Zinc finger homeobox protein 3 (Zfhx3) in Mus musculus [Q61329]

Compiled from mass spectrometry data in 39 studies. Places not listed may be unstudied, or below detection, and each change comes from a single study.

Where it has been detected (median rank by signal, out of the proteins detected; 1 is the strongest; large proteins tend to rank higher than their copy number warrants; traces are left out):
* cortical GFP-negative cells	no. 350 of 4700 (1 study)
* round spermatids	no. 480 of 5200 (1 study)
* embryo head	no. 600 of 7400 (1 study)
* microglia	no. 2500 of 7000 (5 studies, 2000 to 4600)
* somites	no. 3100 of 7800 (1 study)
* embryonic fibroblasts	no. 2700 of 5800 (8 studies, middle half 2300 to 3500)
* ML-1 cells	no. 3000 of 7000 (1 study)
* anterior presomitic mesoderm	no. 3200 of 7800 (1 study)
* posterior presomitic mesoderm	no. 3300 of 7800 (1 study)
* E0771 cells	no. 3500 of 6000 (1 study)
* hepatoma cells	no. 4300 of 8600 (1 study)
* glomeruli	no. 4800 of 9700 (1 study)
* fibroblasts	no. 4600 of 7900 (1 study)
* NIH-3T3 cells	no. 4300 of 6800 (1 study)
* MutuDC cells	no. 4400 of 6400 (1 study)
* forebrain	no. 4900 of 7600 (1 study)
* spermatogonia	no. 5000 of 7300 (1 study)

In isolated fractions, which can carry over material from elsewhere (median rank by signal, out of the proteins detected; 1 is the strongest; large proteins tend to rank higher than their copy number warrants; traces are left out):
* embryonic stem cells, chromatin	no. 860 of 2900 (1 study)
* C2C12 cells, nucleus	no. 1600 of 5800 (1 study)
* bone marrow, membranes	no. 2500 of 8500 (1 study)

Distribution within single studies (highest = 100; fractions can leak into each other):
* microglia 100, cultured microglia 2, BV-2 cells 1

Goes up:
* EpCAM+ colonic epithelial cells sorted from distal colon of C57BL/6 mice | wild-type C. rodentium-attached cells (6 dpi) vs uninfected | 1.5x (n=3)
* EpCAM+ colonic epithelial cells sorted from distal colon of C57BL/6 mice | CRM12 C. rodentium-attached cells (6 dpi) vs uninfected | 1.8x (n=3)
* mouse embryonic fibroblasts and early iPSC colonies during reprogramming with Yamanaka factors | CYLD-deficient vs wild-type, day 4 of reprogramming | 1.7x (n=3)
* immortalized mouse embryonic fibroblasts | Lonp1 siRNA knockdown (48 h) vs non-targeting siRNA | quantified only in LONP1 KD (n=3)
* oocytes isolated from mouse ovaries | postnatal day 15 vs day 10 | 1.6x (n=6)

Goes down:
* EpCAM+ colonic epithelial cells sorted from distal colon of C57BL/6 mice | C. rodentium-attached vs non-attached cells, wild-type infection at 6 dpi | 1.6x (n=3)
* mouse embryonic fibroblasts and early iPSC colonies during reprogramming with Yamanaka factors | day 3 vs day 0 of reprogramming, wild-type | 1.8x (n=3)
* cultured primary mouse mast cells | IL-4 vs untreated | 2.1x (n=4)
* cultured primary mouse mast cells | IgE and IL-4 vs untreated | 2.4x (n=4)
* cultured primary mouse mast cells | IL-4 and IL-33 vs untreated | 2.8x (n=4)
* cultured primary mouse mast cells | IgE, IL-4 and IL-33 vs untreated | 3.3x (n=4)

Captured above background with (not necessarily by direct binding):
* streptavidin pull-downs from mouse embryonic stem cells stably expressing BirA* fusion proteins | BirA*-LSD1 pull-down vs BirA*-NLS, retinoic acid for 66 h | 5.6x (n=4)

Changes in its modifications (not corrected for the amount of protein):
* S1600 phosphorylation (Q61329): quiescent primary lung fibroblasts from mice, grown to confluence in culture | 32 °C vs 37 °C, both in 350 mOsm/l medium | 1.5x higher (n=2)
* S2233 phosphorylation (Q61329): mouse 3T3-L1 adipocytes differentiated in culture | insulin (100 nM, 10 min) vs no insulin, in antimycin A-treated cells | 19x higher (n=4)
* S2634 phosphorylation (Q61329): mouse 3T3-L1 adipocytes differentiated in culture | dexamethasone vs untreated, both insulin-stimulated | 2.2x lower (n=4)
* S2634 phosphorylation (Q61329): quiescent primary lung fibroblasts from mice, grown to confluence in culture | 450 mOsm/l medium vs 350 mOsm/l control, both at 37 °C | 1.7x lower (n=2)
* S2634 phosphorylation (Q61329): quiescent primary lung fibroblasts from mice, grown to confluence in culture | 32 °C vs 37 °C, both in 350 mOsm/l medium | 1.7x higher (n=2)
* S2904 phosphorylation (Q61329): mouse embryonic stem cells grown in SILAC medium | etoposide (0.5 µM, 4 h) vs untreated | 1.6x lower (n=2)
* S426 phosphorylation (Q61329): mouse 3T3-L1 adipocytes differentiated in culture | dexamethasone vs untreated, both insulin-stimulated | 2.1x lower (n=4)
* S573 phosphorylation (Q61329): quiescent primary lung fibroblasts from mice, grown to confluence in culture | 32 °C vs 37 °C, both in 350 mOsm/l medium | 1.4x lower (n=2)
* T1598 phosphorylation (Q61329): mouse 3T3-L1 adipocytes differentiated in culture | chronic insulin vs untreated, both insulin-stimulated | 1.7x lower (n=4)
* T1598 phosphorylation (Q61329): mouse 3T3-L1 adipocytes differentiated in culture | TNF vs untreated, both unstimulated | 1.7x lower (n=4)
* Y2910 phosphorylation (Q61329): mouse Ba/F3 pro-B cells expressing JAK2 | JAK2 V617F vs wild-type JAK2, both untreated | quantified only in WT untreated (n=4)